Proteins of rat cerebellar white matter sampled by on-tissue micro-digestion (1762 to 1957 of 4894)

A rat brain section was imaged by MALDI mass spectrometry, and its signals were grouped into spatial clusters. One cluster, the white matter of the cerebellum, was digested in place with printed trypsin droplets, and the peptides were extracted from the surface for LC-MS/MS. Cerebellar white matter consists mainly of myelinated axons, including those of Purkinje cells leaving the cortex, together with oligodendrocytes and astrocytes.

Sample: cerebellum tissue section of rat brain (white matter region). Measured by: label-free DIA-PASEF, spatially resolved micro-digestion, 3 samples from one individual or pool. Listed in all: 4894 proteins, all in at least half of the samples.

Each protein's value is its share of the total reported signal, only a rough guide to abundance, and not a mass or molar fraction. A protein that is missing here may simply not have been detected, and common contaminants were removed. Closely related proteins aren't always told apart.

| rank | gene | description | amount (ppm) |
| --- | --- | --- | --- |
| 1762 | Oxsr1 | Serine/threonine-protein kinase OSR1 | 52 |
| 1763 | Wdfy1 | WD repeat and FYVE domain-containing protein 1 | 51 |
| 1764 | Hmga1 | High mobility group protein HMG-I/HMG-Y | 51 |
| 1765 | Acin1 | Apoptotic chromatin condensation inducer 1 | 51 |
| 1766 | Gabbr1 | Gamma-aminobutyric acid type B receptor subunit 1 | 51 |
| 1767 | Mtx3 |  | 51 |
| 1768 | Preb | Guanine nucleotide-exchange factor SEC12 | 51 |
| 1769 | Hcn1 | Potassium/sodium hyperpolarization-activated cyclic nucleotide-gated channel 1 | 51 |
| 1770 | Slc30a9 | Proton-coupled zinc antiporter SLC30A9, mitochondrial | 51 |
| 1771 | Abraxas2 | Similar to KIAA0157 gene product is novel. (Predicted), isoform CRA_b | 51 |
| 1772 | Chmp1b2 | Charged multivesicular body protein 1B2 | 51 |
| 1773 | Rac1 | Ras-related C3 botulinum toxin substrate 1 | 51 |
| 1774 | Dnal1 | Dynein axonemal light chain 1 | 51 |
| 1775 | Fundc2 | FUN14 domain-containing protein 2 | 51 |
| 1776 | Rgs6 | Regulator of G-protein signaling 6 | 51 |
| 1777 | Uba2 | SUMO-activating enzyme subunit 2 | 51 |
| 1778 | Cdipt | CDP-diacylglycerol--inositol 3-phosphatidyltransferase | 51 |
| 1779 | Ankrd29 | Ankyrin repeat domain 29 | 51 |
| 1780 | Ap3m1 | AP-3 complex subunit mu-1 | 51 |
| 1781 | Oplah | 5-oxoprolinase | 51 |
| 1782 | Akap2 | A-kinase anchor protein 2 | 51 |
| 1783 | Ggt7 | Glutathione hydrolase 7 | 51 |
| 1784 | Isca2 | Iron-sulfur cluster assembly 2 homolog, mitochondrial | 51 |
| 1785 | Exoc6b | Exocyst complex component | 51 |
| 1786 | Scrn3 | Secernin 3 | 51 |
| 1787 | Ppp5c | Serine/threonine-protein phosphatase 5 | 50 |
| 1788 | Dst | Dystonin | 50 |
| 1789 | S100a16 | Protein S100-A16 | 50 |
| 1790 | Dgkq | Diacylglycerol kinase theta | 50 |
| 1791 | Wnk2 | non-specific serine/threonine protein kinase | 50 |
| 1792 | Fahd2a | Oxaloacetate tautomerase Fahd2a, mitochondrial | 50 |
| 1793 | Glrx5 | Glutaredoxin-related protein 5, mitochondrial | 50 |
| 1794 | Fam120a | Family with sequence similarity 120 member A | 50 |
| 1795 | Ctnnd1 | Catenin (Cadherin associated protein), delta 1 (Predicted), isoform CRA_a | 50 |
| 1796 | Car7 | Carbonic anhydrase | 50 |
| 1797 | Bckdha | 2-oxoisovalerate dehydrogenase subunit alpha, mitochondrial | 50 |
| 1798 | Hnrnpf | Heterogeneous nuclear ribonucleoprotein F | 50 |
| 1799 | Rps15a | Small ribosomal subunit protein uS8 | 50 |
| 1800 | Asmtl | Acetylserotonin O-methyltransferase-like | 50 |
| 1801 | rCG_33529 | RCG33529, isoform CRA_c | 50 |
| 1802 | Ro60 | RNA-binding protein RO60 | 50 |
| 1803 | Sec13 | Protein SEC13 homolog | 50 |
| 1804 | Itih5 | Inter-alpha-trypsin inhibitor heavy chain 5 | 50 |
| 1805 | Slc15a2 | Solute carrier family 15 member 2 | 50 |
| 1806 | Mettl13 | eEF1A lysine and N-terminal methyltransferase | 50 |
| 1807 | Rilpl1 | RILP-like protein 1 | 50 |
| 1808 | Sec31a | Protein transport protein Sec31A | 50 |
| 1809 | L1cam | Neural cell adhesion molecule L1 | 50 |
| 1810 | Vamp3 | Vesicle-associated membrane protein 3 | 50 |
| 1811 | Dhx15 | ATP-dependent RNA helicase DHX15 | 50 |
| 1812 | Tmed9 | Transmembrane emp24 domain-containing protein 9 | 50 |
| 1813 | Sv2b | Synaptic vesicle glycoprotein 2B | 49 |
| 1814 | Copb1 | Coatomer subunit beta | 49 |
| 1815 | Rangap1 | Ran GTPase-activating protein 1 | 49 |
| 1816 | Arhgap1 | Rho GTPase activating protein 1 | 49 |
| 1817 | Abhd10 | Palmitoyl-protein thioesterase ABHD10, mitochondrial | 49 |
| 1818 | Mgll | Monoglyceride lipase | 49 |
| 1819 | Lpcat4 | 1-acylglycerol-3-phosphate O-acyltransferase 7 (Lysophosphatidic acid acyltransferase, eta) (Predicted) | 49 |
| 1820 | Gspt1 | G1 to S phase transition 1 | 49 |
| 1821 | Cep170 | Centrosomal protein of 170 kDa | 49 |
| 1822 | Dnajc11 | DnaJ homolog subfamily C member 11 | 49 |
| 1823 | Sparcl1 | SPARC-like protein 1 | 49 |
| 1824 | Kif5a | Kinesin heavy chain isoform 5A | 49 |
| 1825 | Rps28 | Small ribosomal subunit protein eS28 | 49 |
| 1826 | Slc14a1 | Urea transporter 1 | 49 |
| 1827 | Itsn1 | Intersectin-1 | 49 |
| 1828 | Zfyve19 | Zinc finger FYVE-type containing 19 | 49 |
| 1829 | Ddx19a | RNA helicase | 49 |
| 1830 | Apool | MICOS complex subunit | 49 |
| 1831 | Cmas | N-acylneuraminate cytidylyltransferase | 49 |
| 1832 | Lmcd1 | LIM and cysteine-rich domains protein 1 | 49 |
| 1833 | Crym | Ketimine reductase mu-crystallin | 49 |
| 1834 | Cst3 | Cystatin-C | 48 |
| 1835 | Ppm1e | Protein phosphatase 1E | 48 |
| 1836 | Ddx17 | RNA helicase | 48 |
| 1837 | Ubqln4 | Ubiquilin-4 | 48 |
| 1838 | G3bp2 | Ras GTPase-activating protein-binding protein 2 | 48 |
| 1839 | Abcb8 | Mitochondrial potassium channel ATP-binding subunit | 48 |
| 1840 | Rab3gap2 | Rab3 GTPase-activating protein non-catalytic subunit | 48 |
| 1841 | AABR07038881.1 |  | 48 |
| 1842 | Pycr2 | Pyrroline-5-carboxylate reductase 2 | 48 |
| 1843 | Mink1 | Misshapen-like kinase 1 | 48 |
| 1844 | Cpsf7 | Cleavage and polyadenylation specificity factor subunit 7 | 48 |
| 1845 | Coq3 | Ubiquinone biosynthesis O-methyltransferase, mitochondrial | 48 |
| 1846 | Mia3 | MIA SH3 domain ER export factor 3 | 48 |
| 1847 | Clstn3 | Calsyntenin-3 | 48 |
| 1848 | Tmt1a | Methyltransferase like 7A | 48 |
| 1849 | Hist3h2ba | Histone H2B | 48 |
| 1850 | Osbpl6 | Oxysterol-binding protein | 48 |
| 1851 | Hsdl1 | Inactive hydroxysteroid dehydrogenase-like protein 1 | 48 |
| 1852 | Ubl4a | Ubiquitin-like protein 4A | 48 |
| 1853 | Iqsec3 | IQ motif and SEC7 domain-containing protein 3 | 48 |
| 1854 | Alyref | RCG32827, isoform CRA_b | 48 |
| 1855 | Mycbp | Myc binding protein | 48 |
| 1856 | Nacad | NAC alpha domain containing | 48 |
| 1857 | Kpna4 | Karyopherin subunit alpha 4 | 48 |
| 1858 | Alad | Delta-aminolevulinic acid dehydratase | 48 |
| 1859 | Eif2s2 | Eukaryotic translation initiation factor 2 subunit 2 | 48 |
| 1860 | Luc7l2 | RNA-binding protein Luc7-like | 48 |
| 1861 | Nolc1 | Nucleolar and coiled-body phosphoprotein 1 | 48 |
| 1862 | Kars1 | Lysine--tRNA ligase | 48 |
| 1863 | Pecr | Peroxisomal trans-2-enoyl-CoA reductase | 48 |
| 1864 | Epb41 | Protein 4.1 | 48 |
| 1865 | Rab39a | small monomeric GTPase | 48 |
| 1866 | Elavl4 | ELAV-like protein 4 | 47 |
| 1867 | Ddi2 | DNA damage inducible 1 homolog 2 | 47 |
| 1868 | Ttc7b | Tetratricopeptide repeat domain 7B | 47 |
| 1869 | Erc2 | ERC protein 2 | 47 |
| 1870 | Pank4 | 4'-phosphopantetheine phosphatase | 47 |
| 1871 | Ctnnd2 | Catenin delta 2 | 47 |
| 1872 | Ptbp2 | Polypyrimidine tract-binding protein 2 | 47 |
| 1873 | AABR07025928.1 |  | 47 |
| 1874 | Calu | Calumenin | 47 |
| 1875 | Vps45 | Vacuolar protein sorting-associated protein 45 | 47 |
| 1876 | Ipo5 | Importin 5 | 47 |
| 1877 | Nol3 | Nucleolar protein 3 | 47 |
| 1878 | Gga1 | Golgi associated, gamma adaptin ear containing, ARF binding protein 1 | 47 |
| 1879 | Stx6 | Syntaxin-6 | 47 |
| 1880 | Dgkz | Diacylglycerol kinase zeta | 47 |
| 1881 | Hspa2 | Heat shock-related 70 kDa protein 2 | 47 |
| 1882 | Usp15 | Ubiquitin carboxyl-terminal hydrolase 15 | 47 |
| 1883 | Acsl3 | Fatty acid CoA ligase Acsl3 | 47 |
| 1884 | Emd | Emerin | 47 |
| 1885 | Ewsr1 | RNA-binding protein EWS | 47 |
| 1886 | Pbdc1 | Polysaccharide biosynthesis domain containing 1 | 47 |
| 1887 | Rps2 | Small ribosomal subunit protein uS5 | 47 |
| 1888 | Msra | Mitochondrial peptide methionine sulfoxide reductase | 47 |
| 1889 | Dnajb4 | DnaJ (Hsp40) homolog, subfamily B, member 4 | 47 |
| 1890 | Sphk2 | sphingosine kinase | 47 |
| 1891 | Arhgap44 | Rho GTPase-activating protein 44 | 47 |
| 1892 | Bcap31 | B-cell receptor-associated protein | 47 |
| 1893 | Snx15 | Sorting nexin-15 | 47 |
| 1894 | Vcpip1 | Deubiquitinating protein VCPIP1 | 47 |
| 1895 | Capns1 | Calpain small subunit 1 | 47 |
| 1896 | Sqor | Sulfide:quinone oxidoreductase, mitochondrial | 46 |
| 1897 | Abcd3 | ATP-binding cassette sub-family D member 3 | 46 |
| 1898 | Psmb3 | Proteasome subunit beta type-3 | 46 |
| 1899 | Ptbp1 | Polypyrimidine tract-binding protein 1 | 46 |
| 1900 | Purb | Transcriptional regulator protein Pur-beta | 46 |
| 1901 | Slc25a25 | Mitochondrial adenyl nucleotide antiporter SLC25A25 | 46 |
| 1902 | Ado | 2-aminoethanethiol dioxygenase | 46 |
| 1903 | Pfdn6 | Prefoldin subunit 6 | 46 |
| 1904 | Snap23 | Synaptosomal-associated protein 23 | 46 |
| 1905 | Tmx1 | Thioredoxin-related transmembrane protein 1 | 46 |
| 1906 | Mrpl40 | Large ribosomal subunit protein mL40 | 46 |
| 1907 | Top2b | DNA topoisomerase 2 | 46 |
| 1908 | Sort1 | Sortilin | 46 |
| 1909 | Ddx42 | ATP-dependent RNA helicase DDX42 | 46 |
| 1910 | Vasp | Vasodilator-stimulated phosphoprotein | 46 |
| 1911 | Naa15 | N(alpha)-acetyltransferase 15, NatA auxiliary subunit | 46 |
| 1912 | Limk1 | LIM domain kinase 1 | 46 |
| 1913 | Gria4 | Glutamate receptor 4 | 46 |
| 1914 | Hdac6 | Protein deacetylase HDAC6 | 46 |
| 1915 | Lrrc8a | Volume-regulated anion channel subunit LRRC8A | 46 |
| 1916 | Spryd4 | SPRY domain-containing protein 4 | 46 |
| 1917 | Grin1 | Glutamate receptor ionotropic, NMDA 1 | 46 |
| 1918 | RGD1562969_predicted | Protein tweety homolog | 46 |
| 1919 | Enpp6 | Glycerophosphocholine cholinephosphodiesterase ENPP6 | 46 |
| 1920 | Pptc7 | Protein phosphatase | 46 |
| 1921 | Igbp1 | Immunoglobulin-binding protein 1 | 45 |
| 1922 | Sf1 | Splicing factor 1 | 45 |
| 1923 | Als2 | Alsin | 45 |
| 1924 | Csk | Tyrosine-protein kinase CSK | 45 |
| 1925 | Sf3b2 | Splicing factor 3b, subunit 2 (Predicted), isoform CRA_a | 45 |
| 1926 | Cep170b | Centrosomal protein 170B | 45 |
| 1927 | Myg1 | MYG1 exonuclease | 45 |
| 1928 | Ganab | Glucosidase II alpha subunit | 45 |
| 1929 | Elmo2 | Engulfment and cell motility 2, ced-12 homolog (C. elegans), isoform CRA_c | 45 |
| 1930 | Prrt1 | Proline-rich transmembrane protein 1 | 45 |
| 1931 | Eif3d | Eukaryotic translation initiation factor 3 subunit D | 45 |
| 1932 | Tpm2 | Tropomyosin beta chain | 45 |
| 1933 | Atp9a | Phospholipid-transporting ATPase | 45 |
| 1934 | Osbp2 | Oxysterol-binding protein | 45 |
| 1935 | Dhx30 | ATP-dependent RNA helicase DHX30 | 45 |
| 1936 | Serpinh1 | Serpin H1 | 45 |
| 1937 | Tns1 | Tensin 1 | 45 |
| 1938 | Ccdc91 | Coiled-coil domain-containing protein 91 | 45 |
| 1939 | Cttnbp2 | Cortactin-binding protein 2 | 45 |
| 1940 | Plpbp | Pyridoxal phosphate homeostasis protein | 45 |
| 1941 | Arhgap32 | Rho GTPase activating protein 32 | 45 |
| 1942 | Pck2 | phosphoenolpyruvate carboxykinase (GTP) | 45 |
| 1943 | Rabep1 | Rab GTPase-binding effector protein 1 | 45 |
| 1944 | Rasa1 | Ras GTPase-activating protein 1 | 45 |
| 1945 | Ppp1r12c | Protein phosphatase 1 regulatory subunit | 45 |
| 1946 | Psmb7 | Proteasome subunit beta type-7 | 45 |
| 1947 | Itm2b | Integral membrane protein 2B | 45 |
| 1948 | Scpep1 | Retinoid-inducible serine carboxypeptidase | 45 |
| 1949 | Igsf11 | Immunoglobulin superfamily member 11 | 45 |
| 1950 | Aldh7a1 | Alpha-aminoadipic semialdehyde dehydrogenase | 45 |
| 1951 | Dpp10 | Inactive dipeptidyl peptidase 10 | 44 |
| 1952 | Fdps | Farnesyl pyrophosphate synthase | 44 |
| 1953 | Hdgf | Hepatoma-derived growth factor | 44 |
| 1954 | Skic2 | SKI2 subunit of superkiller complex | 44 |
| 1955 | Nebl | RCG55853, isoform CRA_b | 44 |
| 1956 | Nme3 | Nucleoside diphosphate kinase | 44 |
| 1957 | S1pr1 | Sphingosine 1-phosphate receptor 1 | 44 |